Title: glyceraldehyde-3-phosphate dehydrogenase (phosphorylating) (Gapdhl6) in Rattus norvegicus [Q498M9]

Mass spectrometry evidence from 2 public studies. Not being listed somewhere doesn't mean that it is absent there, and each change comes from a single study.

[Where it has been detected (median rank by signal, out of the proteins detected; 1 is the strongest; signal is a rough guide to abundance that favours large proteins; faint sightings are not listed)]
PC12 cells  rank 6 of 3900 (1 study)
skeletal muscle  rank 340 of 3400 (1 study)
kidney  rank 2300 of 5100 (1 study)

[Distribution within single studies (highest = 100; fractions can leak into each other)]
skeletal muscle 100, kidney 9, testis 3, lung 3

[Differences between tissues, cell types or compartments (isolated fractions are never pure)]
lung vs kidney — Rattus norvegicus — 3.8× lower (n=4)
leg muscle vs kidney — Rattus norvegicus — 12× higher (n=4)
testis vs kidney — Rattus norvegicus — 3.1× lower (n=4)